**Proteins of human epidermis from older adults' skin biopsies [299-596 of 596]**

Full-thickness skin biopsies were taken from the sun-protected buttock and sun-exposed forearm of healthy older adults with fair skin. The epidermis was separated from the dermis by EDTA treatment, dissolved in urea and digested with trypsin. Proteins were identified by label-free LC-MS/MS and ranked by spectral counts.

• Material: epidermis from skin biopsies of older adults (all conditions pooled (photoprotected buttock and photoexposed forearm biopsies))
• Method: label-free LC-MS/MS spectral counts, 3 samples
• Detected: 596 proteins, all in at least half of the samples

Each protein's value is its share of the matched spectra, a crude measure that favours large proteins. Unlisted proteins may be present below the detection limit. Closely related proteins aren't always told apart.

| Gene | Description | Share (ppm) | Found in |
| --- | --- | --- | --- |
| TPM3 | Tropomyosin alpha-3 chain | 440 | 3/3 |
| RPL26L1 | Ribosomal protein uL24-like | 440 | 3/3 |
| PRKCSH | Glucosidase 2 subunit beta | 440 | 3/3 |
| LYPD3 | Ly6/PLAUR domain-containing protein 3 | 440 | 3/3 |
| ACTR2 | Actin-related protein 2 | 430 | 3/3 |
| ZNF185 | Zinc finger protein 185 | 430 | 3/3 |
| NPM1 | Nucleophosmin | 430 | 3/3 |
| PSMA5 | Proteasome subunit alpha type-5 | 430 | 3/3 |
| ACTR3 | Actin-related protein 3 | 430 | 3/3 |
| CDH1 | Cadherin-1 | 430 | 3/3 |
| RPS14 | Small ribosomal subunit protein uS11 | 430 | 3/3 |
| PSAPL1 | Proactivator polypeptide-like 1 | 430 | 3/3 |
| S100A10 | Protein S100-A10 | 430 | 3/3 |
| VTN | Vitronectin | 430 | 3/3 |
| PSMA3 | Proteasome subunit alpha type-3 | 430 | 3/3 |
| ATP2A2 | Sarcoplasmic/endoplasmic reticulum calcium ATPase 2 | 430 | 3/3 |
| ATL3 | Atlastin-3 | 420 | 3/3 |
| TMED10 | Transmembrane emp24 domain-containing protein 10 | 420 | 3/3 |
| IVL | Involucrin | 420 | 3/3 |
| SERPINB5 | Serpin B5 | 420 | 3/3 |
| SOD1 | Superoxide dismutase [Cu-Zn] | 400 | 3/3 |
| YWHAE | 14-3-3 protein epsilon | 390 | 3/3 |
| TUFT1 | Tuftelin | 390 | 3/3 |
| NME1 | Nucleoside diphosphate kinase A | 390 | 3/3 |
| RALA | Ras-related protein Ral-A | 390 | 3/3 |
| ANXA7 | Annexin A7 | 390 | 3/3 |
| PSMC2 | 26S proteasome regulatory subunit 7 | 380 | 3/3 |
| BANF1 | Barrier-to-autointegration factor | 380 | 3/3 |
| RAB18 | Ras-related protein Rab-18 | 380 | 3/3 |
| RPL30 | Large ribosomal subunit protein eL30 | 380 | 3/3 |
| HP1BP3 | Heterochromatin protein 1-binding protein 3 | 380 | 3/3 |
| EPHX1 | Epoxide hydrolase 1 | 380 | 3/3 |
| ACO2 | Aconitate hydratase, mitochondrial | 380 | 3/3 |
| UQCRH | Cytochrome b-c1 complex subunit 6, mitochondrial | 380 | 3/3 |
| MACF1 | Microtubule-actin cross-linking factor 1, isoforms 1/2/3/4/5 | 380 | 3/3 |
| TPSB2 | Tryptase beta-2 | 380 | 3/3 |
| RPL8 | Large ribosomal subunit protein uL2 | 380 | 3/3 |
| ACAT1 | Acetyl-CoA acetyltransferase, mitochondrial | 380 | 3/3 |
| NUMA1 | Nuclear mitotic apparatus protein 1 | 380 | 3/3 |
| ALDH7A1 | Alpha-aminoadipic semialdehyde dehydrogenase | 380 | 3/3 |
| RPS7 | Small ribosomal subunit protein eS7 | 380 | 3/3 |
| HNRNPCL1 | Heterogeneous nuclear ribonucleoprotein C-like 1 | 380 | 3/3 |
| C3 | Complement C3 | 370 | 2/3 |
| HSP90AB1 | Heat shock protein HSP 90-beta | 370 | 3/3 |
| DDX17 | Probable ATP-dependent RNA helicase DDX17 | 370 | 3/3 |
| A2ML1 | Alpha-2-macroglobulin-like protein 1 | 370 | 2/3 |
| CS | Citrate synthase, mitochondrial | 360 | 2/3 |
| PDHA1 | Pyruvate dehydrogenase E1 component subunit alpha, somatic form, mitochondrial | 360 | 2/3 |
| SLC25A3 | Solute carrier family 25 member 3 | 350 | 3/3 |
| ATP2B4 | Plasma membrane calcium-transporting ATPase 4 | 340 | 3/3 |
| RPS20 | Small ribosomal subunit protein uS10 | 340 | 3/3 |
| CDA | Cytidine deaminase | 340 | 3/3 |
| CYC1 | Cytochrome c1, heme protein, mitochondrial | 340 | 3/3 |
| MT-CO2 | Cytochrome c oxidase subunit 2 | 340 | 3/3 |
| MSH6 | DNA mismatch repair protein Msh6 | 340 | 3/3 |
| DHRS1 | Dehydrogenase/reductase SDR family member 1 | 340 | 3/3 |
| CLU | Clusterin | 340 | 3/3 |
| UQCRB | Cytochrome b-c1 complex subunit 7 | 340 | 3/3 |
| VAPA | Vesicle-associated membrane protein-associated protein A | 330 | 3/3 |
| NCL | Nucleolin | 330 | 3/3 |
| DLD | Dihydrolipoyl dehydrogenase, mitochondrial | 330 | 3/3 |
| CYB5A | Cytochrome b5 | 330 | 3/3 |
| PTGS1 | Prostaglandin G/H synthase 1 | 330 | 3/3 |
| ITGB1 | Integrin beta-1 | 330 | 3/3 |
| PARK7 | Parkinson disease protein 7 | 330 | 3/3 |
| RPS15A | Small ribosomal subunit protein uS8 | 330 | 3/3 |
| SYNGR2 | Synaptogyrin-2 | 330 | 3/3 |
| DARS1 | Aspartate--tRNA ligase, cytoplasmic | 330 | 3/3 |
| TUFM | Elongation factor Tu, mitochondrial | 330 | 3/3 |
| ATP5PF | ATP synthase peripheral stalk subunit F6, mitochondrial | 330 | 3/3 |
| RNH1 | Ribonuclease inhibitor | 330 | 3/3 |
| RAP1B | Ras-related protein Rap-1b | 330 | 3/3 |
| FARSA | Phenylalanine--tRNA ligase alpha subunit | 330 | 3/3 |
| ALOXE3 | Hydroperoxide isomerase ALOXE3 | 330 | 3/3 |
| HNRNPA3 | Heterogeneous nuclear ribonucleoprotein A3 | 320 | 3/3 |
| EPRS1 | Bifunctional glutamate/proline--tRNA ligase | 320 | 3/3 |
| SCP2 | Sterol carrier protein 2 | 310 | 2/3 |
| KRT33B | Keratin, type I cuticular Ha3-II | 310 | 2/3 |
| TPM4 | Tropomyosin alpha-4 chain | 300 | 3/3 |
| RPL21 | Large ribosomal subunit protein eL21 | 300 | 3/3 |
| RPL32 | Large ribosomal subunit protein eL32 | 300 | 3/3 |
| HEXB | Beta-hexosaminidase subunit beta | 300 | 3/3 |
| APMAP | Adipocyte plasma membrane-associated protein | 300 | 3/3 |
| GSTP1 | Glutathione S-transferase P | 290 | 3/3 |
| VAMP8 | Vesicle-associated membrane protein 8 | 290 | 3/3 |
| B2M | Beta-2-microglobulin | 290 | 3/3 |
| RPL14 | Large ribosomal subunit protein eL14 | 290 | 3/3 |
| P0DOX8 | Immunoglobulin lambda-1 light chain | 290 | 3/3 |
| IDH1 | Isocitrate dehydrogenase [NADP] cytoplasmic | 290 | 3/3 |
| ATP6V1B2 | V-type proton ATPase subunit B, brain isoform | 290 | 3/3 |
| LNPEP | Leucyl-cystinyl aminopeptidase | 290 | 3/3 |
| ATP5PO | ATP synthase peripheral stalk subunit OSCP, mitochondrial | 290 | 3/3 |
| DLAT | Dihydrolipoyllysine-residue acetyltransferase component of pyruvate dehydrogenase complex, mitochondrial | 290 | 3/3 |
| FH | Fumarate hydratase, mitochondrial | 290 | 3/3 |
| TOMM70 | Mitochondrial import receptor subunit TOM70 | 290 | 3/3 |
| RPS23 | Small ribosomal subunit protein uS12 | 290 | 3/3 |
| KRT7 | Keratin, type II cytoskeletal 7 | 290 | 3/3 |
| GOT2 | Aspartate aminotransferase, mitochondrial | 290 | 3/3 |
| CSNK1A1 | Casein kinase I isoform alpha | 290 | 3/3 |
| ERLIN2 | Erlin-2 | 290 | 3/3 |
| PSMB6 | Proteasome subunit beta type-6 | 290 | 3/3 |
| VDAC3 | Non-selective voltage-gated ion channel VDAC3 | 290 | 3/3 |
| RPL12 | Large ribosomal subunit protein uL11 | 280 | 3/3 |
| CYB5R3 | NADH-cytochrome b5 reductase 3 | 280 | 3/3 |
| IL37 | Interleukin-37 | 280 | 3/3 |
| ECH1 | Delta(3,5)-Delta(2,4)-dienoyl-CoA isomerase, mitochondrial | 280 | 3/3 |
| RPL31 | Large ribosomal subunit protein eL31 | 280 | 3/3 |
| CISD1 | CDGSH iron-sulfur domain-containing protein 1 | 280 | 3/3 |
| GJA1 | Gap junction alpha-1 protein | 280 | 3/3 |
| RPS10 | Small ribosomal subunit protein eS10 | 280 | 3/3 |
| MYO1D | Unconventional myosin-Id | 280 | 3/3 |
| GNB2 | Guanine nucleotide-binding protein G(I)/G(S)/G(T) subunit beta-2 | 280 | 3/3 |
| CYCS | Cytochrome c | 280 | 3/3 |
| GSTK1 | Glutathione S-transferase kappa 1 | 280 | 3/3 |
| LUC7L2 | Putative RNA-binding protein Luc7-like 2 | 280 | 3/3 |
| ATP5PB | ATP synthase peripheral stalk subunit b, mitochondrial | 280 | 3/3 |
| ACADVL | Very long-chain specific acyl-CoA dehydrogenase, mitochondrial | 280 | 3/3 |
| APOC1 | Apolipoprotein C-I | 270 | 3/3 |
| NOP56 | Nucleolar protein 56 | 270 | 3/3 |
| HNRNPR | Heterogeneous nuclear ribonucleoprotein R | 270 | 3/3 |
| HSD17B10 | 3-hydroxyacyl-CoA dehydrogenase type-2 | 270 | 3/3 |
| RPL23A | Large ribosomal subunit protein uL23 | 270 | 3/3 |
| CCT8 | T-complex protein 1 subunit theta | 260 | 2/3 |
| RPL24 | Large ribosomal subunit protein eL24 | 250 | 3/3 |
| DSTN | Destrin | 250 | 3/3 |
| P0DOX7 | Immunoglobulin kappa light chain | 250 | 3/3 |
| CCT3 | T-complex protein 1 subunit gamma | 250 | 3/3 |
| NDUFB8 | NADH dehydrogenase [ubiquinone] 1 beta subcomplex subunit 8, mitochondrial | 250 | 3/3 |
| SNRPD3 | Small nuclear ribonucleoprotein Sm D3 | 250 | 3/3 |
| RPLP0P6 | Putative ribosomal protein uL10-like | 250 | 3/3 |
| ARPC5L | Actin-related protein 2/3 complex subunit 5-like protein | 250 | 3/3 |
| GPLD1 | Phosphatidylinositol-glycan-specific phospholipase D | 250 | 3/3 |
| PSMD11 | 26S proteasome non-ATPase regulatory subunit 11 | 240 | 3/3 |
| PGRMC1 | Membrane-associated progesterone receptor component 1 | 240 | 3/3 |
| LCP1 | Plastin-2 | 240 | 3/3 |
| MVP | Major vault protein | 240 | 3/3 |
| RAB10 | Ras-related protein Rab-10 | 240 | 3/3 |
| TKT | Transketolase | 240 | 3/3 |
| ATP5MF | ATP synthase F(0) complex subunit f, mitochondrial | 240 | 3/3 |
| CAV1 | Caveolin-1 | 240 | 3/3 |
| CDC42 | Cell division control protein 42 homolog | 240 | 3/3 |
| GPD2 | Glycerol-3-phosphate dehydrogenase, mitochondrial | 240 | 3/3 |
| ANXA4 | Annexin A4 | 240 | 3/3 |
| ANXA5 | Annexin A5 | 240 | 3/3 |
| ARPC2 | Actin-related protein 2/3 complex subunit 2 | 240 | 3/3 |
| RAB5C | Ras-related protein Rab-5C | 240 | 3/3 |
| ERH | Enhancer of rudimentary homolog | 240 | 3/3 |
| GLRX | Glutaredoxin-1 | 240 | 3/3 |
| SNU13 | NHP2-like protein 1 | 240 | 3/3 |
| LAMP1 | Lysosome-associated membrane glycoprotein 1 | 240 | 3/3 |
| PGK1 | Phosphoglycerate kinase 1 | 240 | 3/3 |
| PSMC5 | 26S proteasome regulatory subunit 8 | 240 | 3/3 |
| LY6G6C | Lymphocyte antigen 6 complex locus protein G6c | 240 | 3/3 |
| LYZ | Lysozyme C | 240 | 3/3 |
| SCARB2 | Lysosome membrane protein 2 | 240 | 3/3 |
| LY6D | Lymphocyte antigen 6D | 240 | 3/3 |
| TPR | Nucleoprotein TPR | 240 | 3/3 |
| CCT6A | T-complex protein 1 subunit zeta | 240 | 3/3 |
| H1-0 | Histone H1.0 | 240 | 3/3 |
| MSN | Moesin | 240 | 3/3 |
| PSMB7 | Proteasome subunit beta type-7 | 240 | 3/3 |
| MYO18A | Unconventional myosin-XVIIIa | 240 | 3/3 |
| PYGB | Glycogen phosphorylase, brain form | 240 | 3/3 |
| PEBP1 | Phosphatidylethanolamine-binding protein 1 | 240 | 3/3 |
| GANAB | Neutral alpha-glucosidase AB | 240 | 3/3 |
| RBBP4 | Histone-binding protein RBBP4 | 240 | 3/3 |
| SQOR | Sulfide:quinone oxidoreductase, mitochondrial | 240 | 3/3 |
| RAB5B | Ras-related protein Rab-5B | 240 | 3/3 |
| IMMT | MICOS complex subunit MIC60 | 230 | 3/3 |
| MATR3 | Matrin-3 | 230 | 3/3 |
| RPS17 | Small ribosomal subunit protein eS17 | 230 | 3/3 |
| MYL12A | Myosin regulatory light chain 12A | 230 | 3/3 |
| PDHB | Pyruvate dehydrogenase E1 component subunit beta, mitochondrial | 230 | 3/3 |
| TMED9 | Transmembrane emp24 domain-containing protein 9 | 230 | 2/3 |
| CAP1 | Adenylyl cyclase-associated protein 1 | 230 | 2/3 |
| RPL5 | Large ribosomal subunit protein uL18 | 230 | 2/3 |
| PTGFRN | Prostaglandin F2 receptor negative regulator | 220 | 2/3 |
| IDH3A | Isocitrate dehydrogenase [NAD] subunit alpha, mitochondrial | 220 | 2/3 |
| KRT75 | Keratin, type II cytoskeletal 75 | 210 | 2/3 |
| KRT83 | Keratin, type II cuticular Hb3 | 200 | 2/3 |
| SNRPB | Small nuclear ribonucleoprotein-associated proteins B and B' | 200 | 3/3 |
| FHL1 | Four and a half LIM domains protein 1 | 200 | 3/3 |
| RPN2 | Dolichyl-diphosphooligosaccharide--protein glycosyltransferase subunit 2 | 200 | 3/3 |
| DECR1 | 2,4-dienoyl-CoA reductase [(3E)-enoyl-CoA-producing], mitochondrial | 200 | 3/3 |
| KLK10 | Kallikrein-10 | 200 | 3/3 |
| CALR | Calreticulin | 200 | 3/3 |
| MYL9 | Myosin regulatory light polypeptide 9 | 200 | 3/3 |
| CHMP4B | Charged multivesicular body protein 4b | 200 | 3/3 |
| CPA4 | Carboxypeptidase A4 | 200 | 3/3 |
| TPPP3 | Tubulin polymerization-promoting protein family member 3 | 200 | 3/3 |
| GDPD3 | Lysophospholipase D GDPD3 | 200 | 3/3 |
| WFDC12 | WAP four-disulfide core domain protein 12 | 200 | 3/3 |
| SERPINB2 | Plasminogen activator inhibitor 2 | 200 | 3/3 |
| ACP3 | Prostatic acid phosphatase | 200 | 3/3 |
| GOT1 | Aspartate aminotransferase, cytoplasmic | 200 | 3/3 |
| PSMA1 | Proteasome subunit alpha type-1 | 200 | 3/3 |
| CALM1 | Calmodulin-1 | 200 | 3/3 |
| SRSF7 | Serine/arginine-rich splicing factor 7 | 200 | 3/3 |
| CAPZA2 | F-actin-capping protein subunit alpha-2 | 200 | 3/3 |
| ANXA8L1 | Annexin A8-like protein 1 | 190 | 2/3 |
| CAST | Calpastatin | 190 | 2/3 |
| CLTA | Clathrin light chain A | 190 | 3/3 |
| S100A11 | Protein S100-A11 | 190 | 3/3 |
| APOA2 | Apolipoprotein A-II | 190 | 3/3 |
| CCAR1 | Cell division cycle and apoptosis regulator protein 1 | 190 | 3/3 |
| SEPTIN8 | Septin-8 | 190 | 3/3 |
| GSS | Glutathione synthetase | 190 | 3/3 |
| RPL28 | Large ribosomal subunit protein eL28 | 190 | 3/3 |
| CD9 | CD9 antigen | 190 | 3/3 |
| NPEPPS | Puromycin-sensitive aminopeptidase | 190 | 3/3 |
| ATP5ME | ATP synthase F(0) complex subunit e, mitochondrial | 190 | 3/3 |
| RPL27 | Large ribosomal subunit protein eL27 | 190 | 3/3 |
| HNRNPA1 | Heterogeneous nuclear ribonucleoprotein A1 | 190 | 3/3 |
| KPNB1 | Importin subunit beta-1 | 190 | 3/3 |
| ARF4 | ADP-ribosylation factor 4 | 190 | 3/3 |
| NDUFB1 | NADH dehydrogenase [ubiquinone] 1 beta subcomplex subunit 1 | 190 | 3/3 |
| HPX | Hemopexin | 190 | 3/3 |
| ERP29 | Endoplasmic reticulum resident protein 29 | 190 | 3/3 |
| NME2P1 | Putative nucleoside diphosphate kinase | 190 | 3/3 |
| RPL22 | Large ribosomal subunit protein eL22 | 190 | 3/3 |
| PSMD4 | 26S proteasome non-ATPase regulatory subunit 4 | 180 | 2/3 |
| PLS3 | Plastin-3 | 180 | 2/3 |
| PPP2CA | Serine/threonine-protein phosphatase 2A catalytic subunit alpha isoform | 180 | 2/3 |
| CRYAB | Alpha-crystallin B chain | 180 | 2/3 |
| TNKS1BP1 | 182 kDa tankyrase-1-binding protein | 180 | 2/3 |
| COPB2 | Coatomer subunit beta' | 180 | 2/3 |
| FBLN1 | Fibulin-1 | 180 | 2/3 |
| ALDH9A1 | 4-trimethylaminobutyraldehyde dehydrogenase | 180 | 2/3 |
| RUVBL1 | RuvB-like 1 | 180 | 2/3 |
| DPYSL2 | Dihydropyrimidinase-related protein 2 | 180 | 2/3 |
| EIF2S3 | Eukaryotic translation initiation factor 2 subunit 3 | 180 | 2/3 |
| ARPC5 | Actin-related protein 2/3 complex subunit 5 | 180 | 2/3 |
| COX5A | Cytochrome c oxidase subunit 5A, mitochondrial | 180 | 2/3 |
| SFPQ | Splicing factor, proline- and glutamine-rich | 180 | 2/3 |
| TARDBP | TAR DNA-binding protein 43 | 180 | 2/3 |
| TCP1 | T-complex protein 1 subunit alpha | 160 | 2/3 |
| GDA | Guanine deaminase | 150 | 2/3 |
| STOM | Stomatin | 150 | 2/3 |
| KRT71 | Keratin, type II cytoskeletal 71 | 150 | 2/3 |
| QARS1 | Glutamine--tRNA ligase | 150 | 3/3 |
| PCBP2 | Poly(rC)-binding protein 2 | 150 | 3/3 |
| HLA-B | HLA class I histocompatibility antigen, B alpha chain | 150 | 3/3 |
| PDCD6 | Programmed cell death protein 6 | 150 | 3/3 |
| SERPINA3 | Alpha-1-antichymotrypsin | 150 | 3/3 |
| IMPDH2 | Inosine-5'-monophosphate dehydrogenase 2 | 150 | 3/3 |
| MIF | Macrophage migration inhibitory factor | 150 | 3/3 |
| COX7A2 | Cytochrome c oxidase subunit 7A2, mitochondrial | 150 | 3/3 |
| COX6B1 | Cytochrome c oxidase subunit 6B1 | 150 | 3/3 |
| PAFAH1B1 | Platelet-activating factor acetylhydrolase IB subunit beta | 150 | 3/3 |
| ORM1 | Alpha-1-acid glycoprotein 1 | 150 | 3/3 |
| RAB2A | Ras-related protein Rab-2A | 150 | 3/3 |
| SNRPD2 | Small nuclear ribonucleoprotein Sm D2 | 150 | 3/3 |
| C1QBP | Complement component 1 Q subcomponent-binding protein, mitochondrial | 150 | 3/3 |
| AIMP1 | Aminoacyl tRNA synthase complex-interacting multifunctional protein 1 | 150 | 3/3 |
| CTTN | Src substrate cortactin | 150 | 3/3 |
| ASPRV1 | Retroviral-like aspartic protease 1 | 150 | 3/3 |
| OCIAD1 | OCIA domain-containing protein 1 | 150 | 3/3 |
| APCS | Serum amyloid P-component | 150 | 3/3 |
| TUBA1A | Tubulin alpha-1A chain | 150 | 3/3 |
| A1BG | Alpha-1B-glycoprotein | 150 | 3/3 |
| PSMC3 | 26S proteasome regulatory subunit 6A | 150 | 3/3 |
| PDIA6 | Protein disulfide-isomerase A6 | 150 | 3/3 |
| EIF5A | Eukaryotic translation initiation factor 5A-1 | 150 | 3/3 |
| ARPC4 | Actin-related protein 2/3 complex subunit 4 | 150 | 3/3 |
| ARPC1A | Actin-related protein 2/3 complex subunit 1A | 150 | 3/3 |
| PRDX5 | Peroxiredoxin-5, mitochondrial | 150 | 3/3 |
| EEF1B2 | Elongation factor 1-beta | 150 | 3/3 |
| CAPZA1 | F-actin-capping protein subunit alpha-1 | 150 | 3/3 |
| CD163 | Scavenger receptor cysteine-rich type 1 protein M130 | 150 | 3/3 |
| PPP1CA | Serine/threonine-protein phosphatase PP1-alpha catalytic subunit | 150 | 3/3 |
| TALDO1 | Transaldolase | 150 | 3/3 |
| CSTB | Cystatin-B | 150 | 3/3 |
| ERP44 | Endoplasmic reticulum resident protein 44 | 150 | 3/3 |
| NDUFV1 | NADH dehydrogenase [ubiquinone] flavoprotein 1, mitochondrial | 140 | 2/3 |
| CAPNS2 | Calpain small subunit 2 | 140 | 2/3 |
| PFN1 | Profilin-1 | 140 | 2/3 |
| AGA | N(4)-(beta-N-acetylglucosaminyl)-L-asparaginase | 140 | 2/3 |
| HLA-C | HLA class I histocompatibility antigen, C alpha chain | 140 | 2/3 |
| CANX | Calnexin | 140 | 2/3 |
| HNRNPA2B1 | Heterogeneous nuclear ribonucleoproteins A2/B1 | 140 | 2/3 |
| YWHAG | 14-3-3 protein gamma | 140 | 2/3 |
| NDUFA8 | NADH dehydrogenase [ubiquinone] 1 alpha subcomplex subunit 8 | 140 | 2/3 |
| ATP6V0A1 | V-type proton ATPase 116 kDa subunit a 1 | 140 | 2/3 |
| CCAR2 | Cell cycle and apoptosis regulator protein 2 | 140 | 2/3 |
| NONO | Non-POU domain-containing octamer-binding protein | 140 | 2/3 |
| HBD | Hemoglobin subunit delta | 140 | 2/3 |
| GPI | Glucose-6-phosphate isomerase | 140 | 2/3 |
| C4BPA | C4b-binding protein alpha chain | 140 | 2/3 |
| OGDH | 2-oxoglutarate dehydrogenase complex component E1 | 140 | 2/3 |
| SEPTIN7 | Septin-7 | 130 | 2/3 |
| LEMD2 | LEM domain-containing protein 2 | 130 | 2/3 |
| NSF | Vesicle-fusing ATPase | 130 | 2/3 |
| SF3A3 | Splicing factor 3A subunit 3 | 130 | 2/3 |
| RNPS1 | RNA-binding protein with serine-rich domain 1 | 130 | 2/3 |
| PABPC1 | Polyadenylate-binding protein 1 | 130 | 2/3 |
| DBI | Acyl-CoA-binding protein | 130 | 2/3 |
| TOLLIP | Toll-interacting protein | 130 | 2/3 |
| PSMD13 | 26S proteasome non-ATPase regulatory subunit 13 | 130 | 2/3 |